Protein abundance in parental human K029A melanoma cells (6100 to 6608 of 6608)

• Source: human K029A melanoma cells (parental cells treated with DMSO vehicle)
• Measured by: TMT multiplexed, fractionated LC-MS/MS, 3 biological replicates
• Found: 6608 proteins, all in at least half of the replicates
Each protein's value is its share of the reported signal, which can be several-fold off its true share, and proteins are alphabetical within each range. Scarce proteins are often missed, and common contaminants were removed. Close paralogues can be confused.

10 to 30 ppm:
• ACD
• ADD2
• AGTPBP1
• AHNAK2
• AHR
• AKR1C1
• ALCAM
• ALDH2
• ANTKMT
• APC
• APOBEC3F
• APOBEC3G
• ARAP3
• ARHGAP40
• ARID4A
• ARL2BP
• ARNT
• ARRB2
• ATG16L1
• ATG2A
• ATP1B1
• ATXN3
• AZI2
• B4GALT5
• BACH1
• BAZ2B
• BCAT1
• BCKDHB
• BET1L
• BLOC1S4
• BRD1
• C15orf61
• C3
• CADM1
• CALM2
• CAPS
• CCDC102A
• CCDC85C
• CCNE1
• CCNH
• CDKN1A
• CEP120
• CEP135
• CEP83
• CINP
• CMTM3
• CNOT8
• CNTLN
• CNTROB
• COL6A1
• COMMD1
• CRACR2A
• CRIM1
• CSPP1
• CYB5R2
• DDR2
• DDX60
• DGAT1
• DGLUCY
• DMWD
• DNLZ
• DOHH
• DPM3
• DPY19L4
• DPY30
• DSCC1
• DUSP6
• DYNC1I1
• EHD3
• EIF2AK3
• ELMO1
• ELOF1
• ELOVL5
• EMC10
• ENOSF1
• ENPP1
• EPN2
• EPS8L2
• ERRFI1
• EXOG
• FADS1
• FBH1
• FBXO30
• FEM1A
• FIRRM
• FKBPL
• FLCN
• FMNL1
• FOXP1
• FSIP2
• FZD7
• GATA4
• GNA12
• GPN2
• GRAMD1B
• H3-3A
• HELZ2
• HERPUD1
• HLA-DQB1
• ICE1
• IFI35
• IMMP2L
• INPP1
• IQSEC1
• KCTD18
• KCTD5
• KHK
• KIAA0753
• KIF5C
• KMT5B
• L1RE1
• LHFPL2
• LOXL4
• LRIG3
• LRRC14
• LRRC7
• LSM11
• MAGEA10
• MCL1
• MED13
• MED26
• MPI
• MTFR1
• MUS81
• NACC2
• NAGLU
• NAT14
• NDUFB9
• NECTIN2
• NFATC2
• NFIB
• NFYC
• NIP7
• NPEPL1
• NRP1
• NSD1
• ORC6
• PALM
• PALM2-AKAP2
• PAN3
• PDCD7
• PDE1C
• PDE6D
• PEF1
• PGAP4
• PHF19
• PHF23
• PIGU
• PITPNM1
• PLIN2
• PODXL
• POP7
• PPP1R13L
• PPP1R15B
• PRAG1
• PROCR
• PROSER2
• PSD3
• PSEN1
• PTPRK
• RALGAPA1
• RBPJ
• REPIN1
• RETREG3
• RFWD3
• RNASEH2C
• RNF10
• ROGDI
• RPL22L1
• RPL26
• RPS15A
• RPS29
• RTL8C
• SCAI
• SCAPER
• SDC1
• SDC4
• SDCCAG8
• SEMA7A
• SENP8
• SETMAR
• SEZ6L2
• SLAIN2
• SLC25A33
• SLC52A2
• SLC7A6
• SLX4
• SMYD4
• SNX15
• SNX8
• SORBS2
• STX12
• SUSD2
• SUSD5
• SYDE1
• TAF5L
• TATDN3
• TDP1
• TECPR1
• THBS1
• THUMPD2
• TIMM13
• TIMM17B
• TIMP3
• TMEM165
• TMEM245
• TNFRSF21
• TOMM6
• TPRN
• TRAF3IP1
• TRAF7
• TRIM14
• TRPV4
• TTC31
• TUBE1
• TYW1
• UBIAD1
• UGGT2
• URM1
• USF1
• VEZT
• VPS26C
• WDR54
• WDR59
• WDR6
• WDR89
• WRAP73
• YAE1
• YIPF4
• YRDC
• ZBTB24
• ZFHX3
• ZFTRAF1
• ZFYVE27
• ZNF16
• ZNF292
• ZNF746
• ZNHIT3

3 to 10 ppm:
• AADAT
• ACTMAP
• ACYP2
• ADAM19
• ADAMTS4
• ADAT1
• AGFG2
• AK5
• ALDH1A2
• ALKBH1
• ALS2
• ANO1
• ANTXR1
• APEX2
• ARHGAP4
• ARHGDIB
• ARHGEF39
• ASB3
• ATG101
• AXL
• B4GALNT1
• B4GALT7
• BIN1
• BLTP2
• BMPR1A
• BTBD10
• BTBD2
• CACNA2D1
• CADM4
• CASP3
• CCDC85B
• CCDC9B
• CCN2
• CDC34
• CDH13
• CDH2
• CDK14
• CDKN1B
• CEP57
• CFAP410
• COL12A1
• CORO2A
• CORO2B
• CPAP
• CPS1
• CREG1
• CRIP2
• CRYBG1
• CSNK1E
• CT45A10
• CXCL1
• CXCL8
• CYB561
• CYP1A1
• DCTN5
• DCUN1D5
• DERL3
• DES
• DIP2C
• DIXDC1
• DNAJC6
• DNM1
• DUS4L
• DXO
• DYNC2I1
• EFNB2
• EI24
• ELAVL2
• ELK1
• ERF
• FAM193A
• FBRS
• FGFR1OP2
• FIG4
• FIZ1
• FLRT3
• FOSL1
• FOXC1
• FOXC2
• FRMD8
• FSD1
• FST
• FUT8
• FZR1
• GAS7
• GLIPR1
• GPRC5A
• GPX7
• GTPBP2
• H1-0
• HAPLN1
• HAPSTR1
• HIKESHI
• HKDC1
• HLA-DPA1
• HLA-DRB1
• HMGA2
• HYCC1
• HYI
• ID3
• IFT70B
• IGFBP3
• IGFBP4
• IGFBP5
• IL18
• INHBA
• INO80E
• IQCJ-SCHIP1
• ITGB8
• ITM2C
• JMY
• JUND
• KCTD17
• KEAP1
• LMCD1
• LOXL2
• LOXL3
• LPCAT4
• LRRC8E
• LSM4
• LYPD3
• LYRM2
• LYSMD3
• MAPK7
• MFAP3
• MFSD4B
• MGLL
• MGST1
• MISP
• MMP16
• MPP2
• MRC2
• MRFAP1
• MSANTD2
• MT2A
• MTSS2
• MX2
• MYADM
• NARF
• NEXN
• NHS
• NID1
• NOL3
• NT5C
• NUDT6
• NUPL2
• PAN2
• PCDH1
• PCDHGB2
• PCMTD1
• PDE2A
• PHF12
• PKP4
• PLEKHA1
• PLEKHA4
• PLEKHG3
• PLEKHG5
• POLD4
• PRSS23
• PTPRF
• PTS
• PYGM
• PYGO2
• QSOX1
• RAB39A
• RAB3B
• RBM4B
• RBMS2
• RCAN1
• RELT
• RNF220
• RNF24
• RPP25
• RSRC2
• RTL1
• RUNX1
• S100A16
• S100A3
• SEMA3A
• SEMA3B
• SEMA3D
• SERPINA3
• SFMBT1
• SFXN2
• SGCE
• SHKBP1
• SIPA1
• SLC26A2
• SLC44A2
• SLC5A3
• SLITRK6
• SPANXA1
• SPATA2
• SPHK2
• SSX2
• STIM2
• STING1
• SUOX
• SV2A
• SYNPO
• SYT11
• TAGLN3
• TCAF2
• TENM2
• TEP1
• TGFB1
• TGFBR2
• THAP11
• THTPA
• TIAM1
• TMEM132A
• TNFRSF10A
• TNFRSF10B
• TNFRSF1A
• TNPO2
• TPCN2
• TRAF3IP2
• TRAM1
• TRHDE
• TRIM47
• TRMT11
• TSC22D2
• TSPAN13
• TTC38
• TUBGCP6
• UBAC1
• UBE2A
• UNC13D
• VCX3B
• WNK4
• YAP1
• ZCCHC24
• ZCCHC7
• ZFP36L1
• ZNF276
• ZNF532
• ZNF646
• ZNF655
• ZNF724
• ZRSR2
• ZSCAN21

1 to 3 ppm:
• ALPP
• CAV2
• CCN1
• CDKN1C
• CPA4
• DCP1B
• DKK1
• DPYD
• EBF3
• EPHA7
• GDPD3
• GLI2
• GTSF1
• HLA-DQA1
• HPDL
• IGFBP6
• MMP2
• NAA11
• NGFR
• PKP3
• PMEPA1
• PNMA8A
• SHROOM1
• SLC12A7
• SYTL5
• VAMP5

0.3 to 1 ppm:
• GAP43
• LIN28B

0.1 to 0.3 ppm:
• HLA-B

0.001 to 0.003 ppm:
• LY6K